hspa8.L, Heat shock 70 kDa protein in Xenopus laevis

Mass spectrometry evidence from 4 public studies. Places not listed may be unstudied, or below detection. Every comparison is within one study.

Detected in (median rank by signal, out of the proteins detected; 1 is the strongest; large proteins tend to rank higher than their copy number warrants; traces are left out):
- oocytes — #37 of 5100 (1 study)
- animal cap blastomeres — #60 of 740 (1 study)

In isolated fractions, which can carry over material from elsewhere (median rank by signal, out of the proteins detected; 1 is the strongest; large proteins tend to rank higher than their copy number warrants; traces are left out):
- egg extract, chromatin — #4 of 460 (1 study)
- egg extract, sucrose gradient fraction — #78 of 2000 (1 study)